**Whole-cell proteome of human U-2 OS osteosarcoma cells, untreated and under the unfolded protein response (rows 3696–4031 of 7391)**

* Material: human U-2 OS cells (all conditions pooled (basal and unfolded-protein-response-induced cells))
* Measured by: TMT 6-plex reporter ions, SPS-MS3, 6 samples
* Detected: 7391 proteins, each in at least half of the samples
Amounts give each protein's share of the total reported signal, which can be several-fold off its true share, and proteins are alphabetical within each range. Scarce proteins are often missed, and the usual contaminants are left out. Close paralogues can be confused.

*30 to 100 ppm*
* AASS – Alpha-aminoadipic semialdehyde synthase, mitochondrial
* ABCB10 – ATP-binding cassette sub-family B member 10, mitochondrial
* ABHD11 – sn-1-specific diacylglycerol lipase ABHD11
* ACAP2 – Arf-GAP with coiled-coil, ANK repeat and PH domain-containing protein 2
* ACTR1B – Beta-centractin
* ACTR8 – Actin-related protein 8
* ADGRE5 – Adhesion G protein-coupled receptor E5
* ADO – 2-aminoethanethiol dioxygenase
* AFTPH – Aftiphilin
* AIF1L – Allograft inflammatory factor 1-like
* AKAP8L – A-kinase anchor protein 8-like
* AKT1S1 – Proline-rich AKT1 substrate 1
* AKTIP – AKT-interacting protein
* AMFR – E3 ubiquitin-protein ligase AMFR
* AMOTL2 – Angiomotin-like protein 2
* ANO6 – Anoctamin-6
* ARHGEF12 – Rho guanine nucleotide exchange factor 12
* ARK2N – Protein ARK2N
* ARMC9 – LisH domain-containing protein ARMC9
* ARMCX3 – Armadillo repeat-containing X-linked protein 3
* ARPP19 – cAMP-regulated phosphoprotein 19
* ASCC1 – Activating signal cointegrator 1 complex subunit 1
* ASRGL1 – Isoaspartyl peptidase/L-asparaginase
* ATG9A – Autophagy-related protein 9A
* ATOX1 – Copper transport protein ATOX1
* ATRN – Attractin
* AURKA – Aurora kinase A
* AVL9 – Late secretory pathway protein AVL9 homolog
* B3GLCT – Beta-1,3-glucosyltransferase
* B4GALT1 – Beta-1,4-galactosyltransferase 1
* BACH1 – Transcription regulator protein BACH1
* BAG4 – BAG family molecular chaperone regulator 4
* BCL2L12 – Bcl-2-like protein 12
* BLTP2 – Bridge-like lipid transfer protein family member 2
* BORCS5 – BLOC-1-related complex subunit 5
* BRD1 – Bromodomain-containing protein 1
* BRPF1 – Peregrin
* C2CD5 – C2 domain-containing protein 5
* C4A – Complement C4-A
* C5orf22 – UPF0489 protein C5orf22
* C7orf25 – UPF0415 protein C7orf25
* CALCOCO2 – Calcium-binding and coiled-coil domain-containing protein 2
* CAPZA2 – F-actin-capping protein subunit alpha-2
* CASP3 – Caspase-3
* CASP6 – Caspase-6
* CASP7 – Caspase-7
* CBL – E3 ubiquitin-protein ligase CBL
* CCDC117 – Coiled-coil domain-containing protein 117
* CCDC25 – Coiled-coil domain-containing protein 25
* CCDC85C – Coiled-coil domain-containing protein 85C
* CCDC9 – Coiled-coil domain-containing protein 9
* CCNL1 – Cyclin-L1
* CCNT1 – Cyclin-T1
* CD276 – CD276 antigen
* CDC25C – M-phase inducer phosphatase 3
* CDC42EP1 – Cdc42 effector protein 1
* CDCA3 – Cell division cycle-associated protein 3
* CENPB – Major centromere autoantigen B
* CGN – Cingulin
* CHCHD6 – MICOS complex subunit MIC25
* CIAO2A – Cytosolic iron-sulfur assembly component 2A
* CKMT1A – Creatine kinase U-type, mitochondrial
* CLEC11A – C-type lectin domain family 11 member A
* CLPTM1L – Lipid scramblase CLPTM1L
* CNOT4 – CCR4-NOT transcription complex subunit 4
* CNTNAP1 – Contactin-associated protein 1
* COA6 – Cytochrome c oxidase assembly factor 6 homolog
* COG2 – Conserved oligomeric Golgi complex subunit 2
* COG6 – Conserved oligomeric Golgi complex subunit 6
* COG8 – Conserved oligomeric Golgi complex subunit 8
* COMMD2 – COMM domain-containing protein 2
* COQ5 – 2-methoxy-6-polyprenyl-1,4-benzoquinol methylase, mitochondrial
* CSPG4 – Chondroitin sulfate proteoglycan 4
* CTU1 – Cytoplasmic tRNA 2-thiolation protein 1
* CXADR – Coxsackievirus and adenovirus receptor
* CYB5R1 – NADH-cytochrome b5 reductase 1
* DCAF8L2 – DDB1- and CUL4-associated factor 8-like protein 2
* DDA1 – DET1- and DDB1-associated protein 1
* DHX33 – ATP-dependent RNA helicase DHX33
* DNAJB6 – DnaJ homolog subfamily B member 6
* DOK1 – Docking protein 1
* DPH1 – 2-(3-amino-3-carboxypropyl)histidine synthase subunit 1
* DPH5 – Diphthine methyl ester synthase
* DSN1 – Kinetochore-associated protein DSN1 homolog
* DTL – Denticleless protein homolog
* DUS1L – tRNA-dihydrouridine(16/17) synthase [NAD(P)(+)]-like
* DUSP12 – Dual specificity protein phosphatase 12
* DYNLT1 – Dynein light chain Tctex-type 1
* ECM1 – Extracellular matrix protein 1
* ECSIT – Evolutionarily conserved signaling intermediate in Toll pathway, mitochondrial
* EEF2K – Eukaryotic elongation factor 2 kinase
* EMSY – BRCA2-interacting transcriptional repressor EMSY
* ENDOD1 – Endonuclease domain-containing 1 protein
* EOGT – EGF domain-specific O-linked N-acetylglucosamine transferase
* EP300 – Histone acetyltransferase p300
* EPB41L5 – Band 4.1-like protein 5
* EXOSC6 – Exosome complex component MTR3
* EYA3 – Protein phosphatase EYA3
* FADS1 – Acyl-CoA (8-3)-desaturase
* FAM111A – Serine protease FAM111A
* FAM136A – Protein FAM136A
* FAM171A1 – Protein FAM171A1
* FAM3C – Protein FAM3C
* FAM83D – Protein FAM83D
* FASTKD1 – FAST kinase domain-containing protein 1, mitochondrial
* FECH – Ferrochelatase, mitochondrial
* FKBP7 – Peptidyl-prolyl cis-trans isomerase FKBP7
* FRA10AC1 – Protein FRA10AC1
* FRG1 – Protein FRG1
* GABARAPL2 – Gamma-aminobutyric acid receptor-associated protein-like 2
* GAN – Gigaxonin
* GFER – FAD-linked sulfhydryl oxidase ALR
* GFPT2 – Glutamine--fructose-6-phosphate aminotransferase [isomerizing] 2
* GGPS1 – Geranylgeranyl pyrophosphate synthase
* GMEB1 – Glucocorticoid modulatory element-binding protein 1
* GNB1 – Guanine nucleotide-binding protein G(I)/G(S)/G(T) subunit beta-1
* GNB2 – Guanine nucleotide-binding protein G(I)/G(S)/G(T) subunit beta-2
* GPATCH11 – G patch domain-containing protein 11
* GPSM1 – G-protein-signaling modulator 1
* GSTCD – Glutathione S-transferase C-terminal domain-containing protein
* GSTZ1 – Maleylacetoacetate isomerase
* GTF2A1 – Transcription initiation factor IIA subunit 1
* GTF2H1 – General transcription factor IIH subunit 1
* GTSE1 – G2 and S phase-expressed protein 1
* GUK1 – Guanylate kinase
* HARS2 – Histidine--tRNA ligase, mitochondrial
* HAUS5 – HAUS augmin-like complex subunit 5
* HIRIP3 – HIRA-interacting protein 3
* HNMT – Histamine N-methyltransferase
* HS1BP3 – HCLS1-binding protein 3
* HYPK – Huntingtin-interacting protein K
* IAH1 – Isoamyl acetate-hydrolyzing esterase 1 homolog
* IFT122 – Intraflagellar transport protein 122 homolog
* JUNB – Transcription factor JunB
* KATNB1 – Katanin p80 WD40 repeat-containing subunit B1
* KDM5C – Lysine-specific demethylase 5C
* KIF1B – Kinesin-like protein KIF1B
* KIF20B – Kinesin-like protein KIF20B
* KLF16 – Krueppel-like factor 16
* KLHDC4 – Kelch domain-containing protein 4
* KMT2B – Histone-lysine N-methyltransferase 2B
* KPNA6 – Importin subunit alpha-7
* LAMB2 – Laminin subunit beta-2
* LEO1 – RNA polymerase-associated protein LEO1
* LIX1L – LIX1-like protein
* LYPLA2 – Acyl-protein thioesterase 2
* MAGI3 – Membrane-associated guanylate kinase, WW and PDZ domain-containing protein 3
* MAN1A1 – Mannosyl-oligosaccharide 1,2-alpha-mannosidase IA
* MAP7D3 – MAP7 domain-containing protein 3
* MAPKAPK3 – MAP kinase-activated protein kinase 3
* MAPRE3 – Microtubule-associated protein RP/EB family member 3
* MARK2 – Serine/threonine-protein kinase MARK2
* MAVS – Mitochondrial antiviral-signaling protein
* MBD1 – Methyl-CpG-binding domain protein 1
* MEF2D – Myocyte-specific enhancer factor 2D
* METTL13 – eEF1A lysine and N-terminal methyltransferase
* MGA – MAX gene-associated protein
* MGRN1 – E3 ubiquitin-protein ligase MGRN1
* MINPP1 – Multiple inositol polyphosphate phosphatase 1
* MIPEP – Mitochondrial intermediate peptidase
* MIS18BP1 – Mis18-binding protein 1
* MKRN2 – E3 ubiquitin-protein ligase makorin-2
* MOB4 – MOB-like protein phocein
* MPHOSPH6 – M-phase phosphoprotein 6
* MPZL1 – Myelin protein zero-like protein 1
* MRPL4 – Large ribosomal subunit protein uL4m
* MRPS11 – Small ribosomal subunit protein uS11m
* MRPS12 – Small ribosomal subunit protein uS12m
* MRPS24 – Small ribosomal subunit protein uS3m
* MRPS31 – Small ribosomal subunit protein mS31
* MRPS34 – Small ribosomal subunit protein mS34
* MSI2 – RNA-binding protein Musashi homolog 2
* MTHFS – 5-formyltetrahydrofolate cyclo-ligase
* MTHFSD – Methenyltetrahydrofolate synthase domain-containing protein
* MTIF2 – Translation initiation factor IF-2, mitochondrial
* MTX1 – Metaxin-1
* MVD – Diphosphomevalonate decarboxylase
* MYO1E – Unconventional myosin-Ie
* NAA35 – N-alpha-acetyltransferase 35, NatC auxiliary subunit
* NAV1 – Neuron navigator 1
* NCBP3 – Nuclear cap-binding protein subunit 3
* NDN – Necdin
* NDRG1 – Protein NDRG1
* NDUFA8 – NADH dehydrogenase [ubiquinone] 1 alpha subcomplex subunit 8
* NDUFS7 – NADH dehydrogenase [ubiquinone] iron-sulfur protein 7, mitochondrial
* NDUFS8 – NADH dehydrogenase [ubiquinone] iron-sulfur protein 8, mitochondrial
* NFX1 – Transcriptional repressor NF-X1
* NFXL1 – NF-X1-type zinc finger protein NFXL1
* NIF3L1 – NIF3-like protein 1
* NKAP – NF-kappa-B-activating protein
* NKTR – NK-tumor recognition protein
* NOCT – Nocturnin
* NOP16 – Nucleolar protein 16
* NSD3 – Histone-lysine N-methyltransferase NSD3
* NSUN4 – 5-cytosine rRNA methyltransferase NSUN4
* NUDT15 – Nucleotide triphosphate diphosphatase NUDT15
* NUP35 – Nucleoporin NUP35
* NUP42 – Nucleoporin NUP42
* OSBPL2 – Oxysterol-binding protein-related protein 2
* OSBPL8 – Oxysterol-binding protein-related protein 8
* OTUD4 – OTU domain-containing protein 4
* OTUD6B – Deubiquitinase OTUD6B
* PAAF1 – Proteasomal ATPase-associated factor 1
* PARG – Poly(ADP-ribose) glycohydrolase
* PCF11 – Pre-mRNA cleavage complex 2 protein Pcf11
* PCIF1 – mRNA (2'-O-methyladenosine-N(6)-)-methyltransferase
* PDCL – Phosducin-like protein
* PDE2A – cGMP-dependent 3',5'-cyclic phosphodiesterase
* PHF14 – PHD finger protein 14
* PKP2 – Plakophilin-2
* PLEKHO2 – Pleckstrin homology domain-containing family O member 2
* POGK – Pogo transposable element with KRAB domain
* POLG – DNA polymerase subunit gamma-1
* POLR2E – DNA-directed RNA polymerases I, II, and III subunit RPABC1
* PPIP5K2 – Inositol hexakisphosphate and diphosphoinositol-pentakisphosphate kinase 2
* PPP1R14B – Protein phosphatase 1 regulatory subunit 14B
* PPP1R2 – Protein phosphatase inhibitor 2
* PRKACA – cAMP-dependent protein kinase catalytic subunit alpha
* PRKAR2B – cAMP-dependent protein kinase type II-beta regulatory subunit
* PRTFDC1 – Phosphoribosyltransferase domain-containing protein 1
* PSMB9 – Proteasome subunit beta type-9
* PTDSS1 – Phosphatidylserine synthase 1
* PTER – N-acetyltaurine hydrolase
* PTP4A2 – Protein tyrosine phosphatase type IVA 2
* PUM1 – Pumilio homolog 1
* PYROXD1 – Pyridine nucleotide-disulfide oxidoreductase domain-containing protein 1
* QPRT – Nicotinate-nucleotide pyrophosphorylase [carboxylating]
* R3HCC1 – R3H and coiled-coil domain-containing protein 1
* RAB12 – Ras-related protein Rab-12
* RAB3B – Ras-related protein Rab-3B
* RAB43 – Ras-related protein Rab-43
* RAB5C – Ras-related protein Rab-5C
* RBFOX2 – RNA binding protein fox-1 homolog 2
* RBM33 – RNA-binding protein 33
* RBMS2 – RNA-binding motif, single-stranded-interacting protein 2
* RBSN – Rabenosyn-5
* REEP5 – Receptor expression-enhancing protein 5
* RFK – Riboflavin kinase
* RINT1 – RAD50-interacting protein 1
* RNASET2 – Ribonuclease T2
* RNF31 – E3 ubiquitin-protein ligase RNF31
* RP2 – Protein XRP2
* RPA2 – Replication protein A 32 kDa subunit
* RPF1 – Ribosome production factor 1
* RPL22L1 – Ribosomal protein eL22-like
* RPRD1A – Regulation of nuclear pre-mRNA domain-containing protein 1A
* RPS19BP1 – Active regulator of SIRT1
* RPS6KB1 – Ribosomal protein S6 kinase beta-1
* RPUSD3 – Mitochondrial mRNA pseudouridine synthase RPUSD3
* RTN1 – Reticulon-1
* RUFY1 – RUN and FYVE domain-containing protein 1
* RUSF1 – RUS family member 1
* S100A2 – Protein S100-A2
* SAP30 – Histone deacetylase complex subunit SAP30
* SCAF4 – SR-related and CTD-associated factor 4
* SDCBP – Syntenin-1
* SDF2L1 – Stromal cell-derived factor 2-like protein 1
* SESTD1 – SEC14 domain and spectrin repeat-containing protein 1
* SFSWAP – Splicing factor, suppressor of white-apricot homolog
* SGF29 – SAGA-associated factor 29
* SGPP1 – Sphingosine-1-phosphate phosphatase 1
* SKP2 – S-phase kinase-associated protein 2
* SLC12A4 – Solute carrier family 12 member 4
* SLC25A6 – ADP/ATP translocase 3
* SLC27A1 – Long-chain fatty acid transport protein 1
* SLC35B2 – Adenosine 3'-phospho 5'-phosphosulfate transporter 1
* SMCR8 – Guanine nucleotide exchange protein SMCR8
* SMYD2 – N-lysine methyltransferase SMYD2
* SMYD3 – Histone-lysine N-methyltransferase SMYD3
* SNRPC – U1 small nuclear ribonucleoprotein C
* SNRPD3 – Small nuclear ribonucleoprotein Sm D3
* SOWAHC – Ankyrin repeat domain-containing protein SOWAHC
* SPAST – Spastin
* SPG7 – Mitochondrial inner membrane m-AAA protease component paraplegin
* SRA1 – Steroid receptor RNA activator 1
* SREK1 – Splicing regulatory glutamine/lysine-rich protein 1
* SRPK2 – SRSF protein kinase 2
* SSH3 – Protein phosphatase Slingshot homolog 3
* STX3 – Syntaxin-3
* SV2A – Synaptic vesicle glycoprotein 2A
* TACO1 – Translational activator of cytochrome c oxidase 1
* TAF3 – Transcription initiation factor TFIID subunit 3
* TAF5 – Transcription initiation factor TFIID subunit 5
* TBC1D22A – TBC1 domain family member 22A
* TBC1D5 – TBC1 domain family member 5
* TBCK – TBC domain-containing protein kinase-like protein
* TBPL1 – TATA box-binding protein-like 1
* TCEAL3 – Transcription elongation factor A protein-like 3
* TCIRG1 – V-type proton ATPase 116 kDa subunit a 3
* TCP11L1 – T-complex protein 11-like protein 1
* TENM3 – Teneurin-3
* TFCP2 – Alpha-globin transcription factor CP2
* TGFB1 – Transforming growth factor beta-1 proprotein
* TGFB1I1 – Transforming growth factor beta-1-induced transcript 1 protein
* TGS1 – Trimethylguanosine synthase
* TMCO3 – Transmembrane and coiled-coil domain-containing protein 3
* TMED4 – Transmembrane emp24 domain-containing protein 4
* TMEM201 – Transmembrane protein 201
* TMEM209 – Transmembrane protein 209
* TMTC3 – Protein O-mannosyl-transferase TMTC3
* TRAFD1 – TRAF-type zinc finger domain-containing protein 1
* TRAPPC12 – Trafficking protein particle complex subunit 12
* TRAPPC8 – Trafficking protein particle complex subunit 8
* TRIP4 – Activating signal cointegrator 1
* TSC1 – Hamartin
* TTC5 – Tetratricopeptide repeat protein 5
* TTK – Dual specificity protein kinase TTK
* TUBB2A – Tubulin beta-2A chain
* TUBB2B – Tubulin beta-2B chain
* TUBB4B – Tubulin beta-4B chain
* UBE2G1 – Ubiquitin-conjugating enzyme E2 G1
* UBE2H – Ubiquitin-conjugating enzyme E2 H
* UBE2L5 – Ubiquitin-conjugating enzyme E2 L5
* UBE2Z – Ubiquitin-conjugating enzyme E2 Z
* UBP1 – Upstream-binding protein 1
* UBQLN1 – Ubiquilin-1
* UCHL5 – Ubiquitin carboxyl-terminal hydrolase isozyme L5
* UCK2 – Uridine-cytidine kinase 2
* UFC1 – Ubiquitin-fold modifier-conjugating enzyme 1
* UNC119B – Protein unc-119 homolog B
* UPF3A – Regulator of nonsense transcripts 3A
* USP25 – Ubiquitin carboxyl-terminal hydrolase 25
* USP4 – Ubiquitin carboxyl-terminal hydrolase 4
* VLDLR – Very low-density lipoprotein receptor
* VPS37A – Vacuolar protein sorting-associated protein 37A
* VPS52 – Vacuolar protein sorting-associated protein 52 homolog
* VTI1B – Vesicle transport through interaction with t-SNAREs homolog 1B
* WBP2 – WW domain-binding protein 2
* WDR59 – GATOR2 complex protein WDR59
* YTHDF3 – YTH domain-containing family protein 3
* ZBTB11 – Zinc finger and BTB domain-containing protein 11
* ZC3HAV1L – Zinc finger CCCH-type antiviral protein 1-like
* ZFAND1 – AN1-type zinc finger protein 1
* ZMYM2 – Zinc finger MYM-type protein 2
* ZNF787 – Zinc finger protein 787
* ZZEF1 – Zinc finger ZZ-type and EF-hand domain-containing protein 1